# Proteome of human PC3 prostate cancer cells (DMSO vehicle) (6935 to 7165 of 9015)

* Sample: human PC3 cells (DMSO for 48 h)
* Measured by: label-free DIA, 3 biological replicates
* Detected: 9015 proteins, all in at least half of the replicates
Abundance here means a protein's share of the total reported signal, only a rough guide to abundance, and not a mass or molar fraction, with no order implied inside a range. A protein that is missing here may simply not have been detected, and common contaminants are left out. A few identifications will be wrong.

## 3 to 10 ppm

| gene | accession | name |
| --- | --- | --- |
| ABI3BP | Q7Z7G0 | Target of Nesh-SH3 |
| ABL2 | P42684 | Tyrosine-protein kinase ABL2 |
| ACBD6 | Q9BR61 | Acyl-CoA-binding domain-containing protein 6 |
| ADAM22 | Q9P0K1 | Disintegrin and metalloproteinase domain-containing protein 22 |
| ADAMTS1 | Q9UHI8 | A disintegrin and metalloproteinase with thrombospondin motifs 1 |
| ADCK5 | Q3MIX3 | Uncharacterized aarF domain-containing protein kinase 5 |
| ADGRG1 | Q9Y653 | Adhesion G-protein coupled receptor G1 |
| ALKBH7 | Q9BT30 | Alpha-ketoglutarate-dependent dioxygenase alkB homolog 7, mitochondrial |
| ANKRD12 | Q6UB98 | Ankyrin repeat domain-containing protein 12 |
| AP4B1 | Q9Y6B7 | AP-4 complex subunit beta-1 |
| APC | P25054 | Adenomatous polyposis coli protein |
| ARHGAP42 | A6NI28 | Rho GTPase-activating protein 42 |
| ARID4A | P29374 | AT-rich interactive domain-containing protein 4A |
| ARL13B | Q3SXY8 | ADP-ribosylation factor-like protein 13B |
| ATF2 | P15336 | Cyclic AMP-dependent transcription factor ATF-2 |
| ATF6 | P18850 | Cyclic AMP-dependent transcription factor ATF-6 alpha |
| ATG14 | Q6ZNE5 | Beclin 1-associated autophagy-related key regulator |
| ATP1A3 | P13637 | Sodium/potassium-transporting ATPase subunit alpha-3 |
| ATP7A | Q04656 | Copper-transporting ATPase 1 |
| ATRIP | Q8WXE1 | ATR-interacting protein |
| BCORL1 | Q5H9F3 | BCL-6 corepressor-like protein 1 |
| BHLHE41 | Q9C0J9 | Class E basic helix-loop-helix protein 41 |
| BNIP3L | O60238 | BCL2/adenovirus E1B 19 kDa protein-interacting protein 3-like |
| BORA | Q6PGQ7 | Protein aurora borealis |
| BTBD10 | Q9BSF8 | BTB/POZ domain-containing protein 10 |
| BTD | P43251 | Biotinidase |
| BUB1 | O43683 | Mitotic checkpoint serine/threonine-protein kinase BUB1 |
| C1orf43 | Q9BWL3 | Protein C1orf43 |
| C1RL | Q9NZP8 | Complement C1r subcomponent-like protein |
| C2CD3 | Q4AC94 | C2 domain-containing protein 3 |
| CAB39L | Q9H9S4 | Calcium-binding protein 39-like |
| CARNMT1 | Q8N4J0 | Carnosine N-methyltransferase |
| CCNE2 | O96020 | G1/S-specific cyclin-E2 |
| CDKN2D | P55273 | Cyclin-dependent kinase 4 inhibitor D |
| CEP350 | Q5VT06 | Centrosome-associated protein 350 |
| CEP95 | Q96GE4 | Centrosomal protein of 95 kDa |
| CFAP97 | Q9P2B7 | Cilia- and flagella-associated protein 97 |
| CHCHD6 | Q9BRQ6 | MICOS complex subunit MIC25 |
| CILK1 | Q9UPZ9 | Serine/threonine-protein kinase ICK |
| CNKSR2 | Q8WXI2 | Connector enhancer of kinase suppressor of ras 2 |
| CNST | Q6PJW8 | Consortin |
| CNTLN | Q9NXG0 | Centlein |
| CRIM1 | Q9NZV1 | Cysteine-rich motor neuron 1 protein |
| CSPG4 | Q6UVK1 | Chondroitin sulfate proteoglycan 4 |
| DAAM1 | Q9Y4D1 | Disheveled-associated activator of morphogenesis 1 |
| DCAF10 | Q5QP82 | DDB1- and CUL4-associated factor 10 |
| DENND1A | Q8TEH3 | DENN domain-containing protein 1A |
| DENND1B | Q6P3S1 | DENN domain-containing protein 1B |
| DENND5B | Q6ZUT9 | DENN domain-containing protein 5B |
| DEPDC1B | Q8WUY9 | DEP domain-containing protein 1B |
| DONSON | Q9NYP3 | Protein downstream neighbor of Son |
| DPYD | Q12882 | Dihydropyrimidine dehydrogenase [NADP(+)] |
| DTNA | Q9Y4J8 | Dystrobrevin alpha |
| DTX3 | Q8N9I9 | Probable E3 ubiquitin-protein ligase DTX3 |
| DUSP4 | Q13115 | Dual specificity protein phosphatase 4 |
| DYNC2LI1 | Q8TCX1 | Cytoplasmic dynein 2 light intermediate chain 1 |
| EFNB3 | Q15768 | Ephrin-B3 |
| ELAC1 | Q9H777 | Zinc phosphodiesterase ELAC protein 1 |
| ELMO3 | Q96BJ8 | Engulfment and cell motility protein 3 |
| EMB | Q6PCB8 | Embigin |
| EPC2 | Q52LR7 | Enhancer of polycomb homolog 2 |
| EPHA4 | P54764 | Ephrin type-A receptor 4 |
| ERCC1 | P07992 | DNA excision repair protein ERCC-1 |
| ESCO2 | Q56NI9 | N-acetyltransferase ESCO2 |
| ESRRA | P11474 | Steroid hormone receptor ERR1 |
| ETV3 | P41162 | ETS translocation variant 3 |
| EVI5 | O60447 | Ecotropic viral integration site 5 protein homolog |
| EXTL3 | O43909 | Exostosin-like 3 |
| F2R | P25116 | Proteinase-activated receptor 1 |
| FAM133B | Q5BKY9 | Protein FAM133B |
| FARP2 | O94887 | FERM, ARHGEF and pleckstrin domain-containing protein 2 |
| FAT1 | Q14517 | Protocadherin Fat 1 |
| FBLN1 | P23142 | Fibulin-1 |
| FBXL19 | Q6PCT2 | F-box/LRR-repeat protein 19 |
| FBXO11 | Q86XK2 | F-box only protein 11 |
| FGD6 | Q6ZV73 | FYVE, RhoGEF and PH domain-containing protein 6 |
| FHOD3 | Q2V2M9 | FH1/FH2 domain-containing protein 3 |
| FNIP1 | Q8TF40 | Folliculin-interacting protein 1 |
| FOXJ3 | Q9UPW0 | Forkhead box protein J3 |
| FTL | P02792 | Ferritin light chain |
| FZR1 | Q9UM11 | Fizzy-related protein homolog |
| GALT | P07902 | Galactose-1-phosphate uridylyltransferase |
| GPR108 | Q9NPR9 | Protein GPR108 |
| HDHD2 | Q9H0R4 | Haloacid dehalogenase-like hydrolase domain-containing protein 2 |
| HIF1AN | Q9NWT6 | Hypoxia-inducible factor 1-alpha inhibitor |
| HLA-E | P13747 | HLA class I histocompatibility antigen, alpha chain E |
| HVCN1 | Q96D96 | Voltage-gated hydrogen channel 1 |
| ICOSLG | O75144 | ICOS ligand |
| IFT52 | Q9Y366 | Intraflagellar transport protein 52 homolog |
| IFT57 | Q9NWB7 | Intraflagellar transport protein 57 homolog |
| IFT70A | Q86WT1 | Intraflagellar transport protein 70A |
| IGFBP3 | P17936 | Insulin-like growth factor-binding protein 3 |
| IKBKE | Q14164 | Inhibitor of nuclear factor kappa-B kinase subunit epsilon |
| ITGB8 | P26012 | Integrin beta-8 |
| ITPKA | P23677 | Inositol-trisphosphate 3-kinase A |
| KIF20B | Q96Q89 | Kinesin-like protein KIF20B |
| KLHL15 | Q96M94 | Kelch-like protein 15 |
| KLHL26 | Q53HC5 | Kelch-like protein 26 |
| KMO | O15229 | Kynurenine 3-monooxygenase |
| LCT | P09848 | Lactase/phlorizin hydrolase |
| LIAS | O43766 | Lipoyl synthase, mitochondrial |
| LRATD1 | Q96KN4 | Protein LRATD1 |
| LZTR1 | Q8N653 | Leucine-zipper-like transcriptional regulator 1 |
| MACC1 | Q6ZN28 | Metastasis-associated in colon cancer protein 1 |
| MAGEE1 | Q9HCI5 | Melanoma-associated antigen E1 |
| MAGI1 | Q96QZ7 | Membrane-associated guanylate kinase, WW and PDZ domain-containing protein 1 |
| MAN2A2 | P49641 | Alpha-mannosidase 2x |
| MAN2B2 | Q9Y2E5 | Epididymis-specific alpha-mannosidase |
| MAPK11 | Q15759 | Mitogen-activated protein kinase 11 |
| MARCHF6 | O60337 | E3 ubiquitin-protein ligase MARCHF6 |
| MATN2 | O00339 | Matrilin-2 |
| MCM8 | Q9UJA3 | DNA helicase MCM8 |
| MCUB | Q9NWR8 | Calcium uniporter regulatory subunit MCUb, mitochondrial |
| MECOM | Q03112 | Histone-lysine N-methyltransferase MECOM |
| MED11 | Q9P086 | Mediator of RNA polymerase II transcription subunit 11 |
| MED13L | Q71F56 | Mediator of RNA polymerase II transcription subunit 13-like |
| MEST | Q5EB52 | Mesoderm-specific transcript homolog protein |
| METTL18 | O95568 | Histidine protein methyltransferase 1 homolog |
| METTL8 | Q9H825 | tRNA N(3)-cytidine methyltransferase METTL8, mitochondrial |
| MKRN1 | Q9UHC7 | E3 ubiquitin-protein ligase makorin-1 |
| MMAA | Q8IVH4 | Methylmalonic aciduria type A protein, mitochondrial |
| MRPL57 | Q9BQC6 | Large ribosomal subunit protein mL63 |
| MTMR9 | Q96QG7 | Myotubularin-related protein 9 |
| MYLK | Q15746 | Myosin light chain kinase, smooth muscle |
| NAPEPLD | Q6IQ20 | N-acyl-phosphatidylethanolamine-hydrolyzing phospholipase D |
| NEK4 | P51957 | Serine/threonine-protein kinase Nek4 |
| NGRN | Q9NPE2 | Neugrin |
| NKAPD1 | Q6ZUT1 | Uncharacterized protein NKAPD1 |
| NOVA2 | Q9UNW9 | RNA-binding protein Nova-2 |
| ORAI1 | Q96D31 | Calcium release-activated calcium channel protein 1 |
| ORMDL2 | Q53FV1 | ORM1-like protein 2 |
| PAWR | Q96IZ0 | PRKC apoptosis WT1 regulator protein |
| PAX9 | P55771 | Paired box protein Pax-9 |
| PDSS1 | Q5T2R2 | All trans-polyprenyl-diphosphate synthase PDSS1 |
| PEX11A | O75192 | Peroxisomal membrane protein 11A |
| PIAS3 | Q9Y6X2 | E3 SUMO-protein ligase PIAS3 |
| PIGH | Q14442 | Phosphatidylinositol N-acetylglucosaminyltransferase subunit H |
| PLEKHA8 | Q96JA3 | Pleckstrin homology domain-containing family A member 8 |
| PLEKHB2 | Q96CS7 | Pleckstrin homology domain-containing family B member 2 |
| PLXNA2 | O75051 | Plexin-A2 |
| PNISR | Q8TF01 | Arginine/serine-rich protein PNISR |
| POC1A | Q8NBT0 | POC1 centriolar protein homolog A |
| POGK | Q9P215 | Pogo transposable element with KRAB domain |
| POLI | Q9UNA4 | DNA polymerase iota |
| PPIL2 | Q13356 | RING-type E3 ubiquitin-protein ligase PPIL2 |
| PPP1R37 | O75864 | Protein phosphatase 1 regulatory subunit 37 |
| PRICKLE1 | Q96MT3 | Prickle-like protein 1 |
| PRR36 | Q9H6K5 | Proline-rich protein 36 |
| PRTFDC1 | Q9NRG1 | Phosphoribosyltransferase domain-containing protein 1 |
| PTK2B | Q14289 | Protein-tyrosine kinase 2-beta |
| PTPN21 | Q16825 | Tyrosine-protein phosphatase non-receptor type 21 |
| PUS10 | Q3MIT2 | tRNA pseudouridine synthase Pus10 |
| PUSL1 | Q8N0Z8 | tRNA pseudouridine synthase-like 1 |
| RAB28 | P51157 | Ras-related protein Rab-28 |
| RC3H1 | Q5TC82 | Roquin-1 |
| RC3H2 | Q9HBD1 | Roquin-2 |
| REEP6 | Q96HR9 | Receptor expression-enhancing protein 6 |
| RFXAP | O00287 | Regulatory factor X-associated protein |
| RGS12 | O14924 | Regulator of G-protein signaling 12 |
| RNF166 | Q96A37 | E3 ubiquitin-protein ligase RNF166 |
| RNF168 | Q8IYW5 | E3 ubiquitin-protein ligase RNF168 |
| RNF170 | Q96K19 | E3 ubiquitin-protein ligase RNF170 |
| RSPRY1 | Q96DX4 | RING finger and SPRY domain-containing protein 1 |
| SDHAF3 | Q9NRP4 | Succinate dehydrogenase assembly factor 3, mitochondrial |
| SDR39U1 | Q9NRG7 | Epimerase family protein SDR39U1 |
| SELENOH | Q8IZQ5 | Selenoprotein H |
| SH3BP5L | Q7L8J4 | SH3 domain-binding protein 5-like |
| SHISA2 | Q6UWI4 | Protein shisa-2 homolog |
| SHPRH | Q149N8 | E3 ubiquitin-protein ligase SHPRH |
| SIPA1L2 | Q9P2F8 | Signal-induced proliferation-associated 1-like protein 2 |
| SIX4 | Q9UIU6 | Homeobox protein SIX4 |
| SLC20A2 | Q08357 | Sodium-dependent phosphate transporter 2 |
| SLC39A6 | Q13433 | Zinc transporter ZIP6 |
| SLC9A1 | P19634 | Sodium/hydrogen exchanger 1 |
| SMPD2 | O60906 | Sphingomyelin phosphodiesterase 2 |
| SMYD4 | Q8IYR2 | Protein-lysine N-methyltransferase SMYD4 |
| SNX16 | P57768 | Sorting nexin-16 |
| SNX21 | Q969T3 | Sorting nexin-21 |
| SNX30 | Q5VWJ9 | Sorting nexin-30 |
| SPOP | O43791 | Speckle-type POZ protein |
| SSX2IP | Q9Y2D8 | Afadin- and alpha-actinin-binding protein |
| STOM | P27105 | Stomatin |
| STON2 | Q8WXE9 | Stonin-2 |
| STRIP2 | Q9ULQ0 | Striatin-interacting protein 2 |
| SUOX | P51687 | Sulfite oxidase, mitochondrial |
| TADA3 | O75528 | Transcriptional adapter 3 |
| TENT4A | Q5XG87 | Terminal nucleotidyltransferase 4A |
| TFAP4 | Q01664 | Transcription factor AP-4 |
| TGS1 | Q96RS0 | Trimethylguanosine synthase |
| TMEM135 | Q86UB9 | Transmembrane protein 135 |
| TNFAIP8 | O95379 | Tumor necrosis factor alpha-induced protein 8 |
| TNFRSF6B | O95407 | Tumor necrosis factor receptor superfamily member 6B |
| TNIK | Q9UKE5 | TRAF2 and NCK-interacting protein kinase |
| TRAF3IP1 | Q8TDR0 | TRAF3-interacting protein 1 |
| TRAK2 | O60296 | Trafficking kinesin-binding protein 2 |
| TRAPPC6A | O75865 | Trafficking protein particle complex subunit 6A |
| TRIM37 | O94972 | E3 ubiquitin-protein ligase TRIM37 |
| TRIM41 | Q8WV44 | E3 ubiquitin-protein ligase TRIM41 |
| TRIM9 | Q9C026 | E3 ubiquitin-protein ligase TRIM9 |
| TRNAU1AP | Q9NX07 | tRNA selenocysteine 1-associated protein 1 |
| TRPM7 | Q96QT4 | Transient receptor potential cation channel subfamily M member 7 |
| TSC22D2 | O75157 | TSC22 domain family protein 2 |
| TSPAN5 | P62079 | Tetraspanin-5 |
| UBTD2 | Q8WUN7 | Ubiquitin domain-containing protein 2 |
| UNK | Q9C0B0 | RING finger protein unkempt homolog |
| USP54 | Q70EL1 | Ubiquitin carboxyl-terminal hydrolase 54 |
| VPS54 | Q9P1Q0 | Vacuolar protein sorting-associated protein 54 |
| WDFY2 | Q96P53 | WD repeat and FYVE domain-containing protein 2 |
| WDR45 | Q9Y484 | WD repeat domain phosphoinositide-interacting protein 4 |
| WDR83 | Q9BRX9 | WD repeat domain-containing protein 83 |
| XKR8 | Q9H6D3 | XK-related protein 8 |
| YIF1A | O95070 | Protein YIF1A |
| YOD1 | Q5VVQ6 | Ubiquitin thioesterase OTU1 |
| ZBED1 | O96006 | E3 SUMO-protein ligase ZBED1 |
| ZBTB40 | Q9NUA8 | Zinc finger and BTB domain-containing protein 40 |
| ZBTB7B | O15156 | Zinc finger and BTB domain-containing protein 7B |
| ZDHHC6 | Q9H6R6 | Palmitoyltransferase ZDHHC6 |
| ZER1 | Q7Z7L7 | Protein zer-1 homolog |
| ZFAND3 | Q9H8U3 | AN1-type zinc finger protein 3 |
| ZFP64 | Q9NTW7 | Zinc finger protein 64 |
| ZHX1 | Q9UKY1 | Zinc fingers and homeoboxes protein 1 |
| ZHX3 | Q9H4I2 | Zinc fingers and homeoboxes protein 3 |
| ZNF106 | Q9H2Y7 | Zinc finger protein 106 |
| ZNF14 | P17017 | Zinc finger protein 14 |
| ZNF250 | P15622 | Zinc finger protein 250 |
| ZNF445 | P59923 | Zinc finger protein 445 |
| ZNF462 | Q96JM2 | Zinc finger protein 462 |
| ZNF568 | Q3ZCX4 | Zinc finger protein 568 |
| ZNF625 | Q96I27 | Zinc finger protein 625 |
| ZNF773 | Q6PK81 | Zinc finger protein 773 |
| ZNF808 | Q8N4W9 | Zinc finger protein 808 |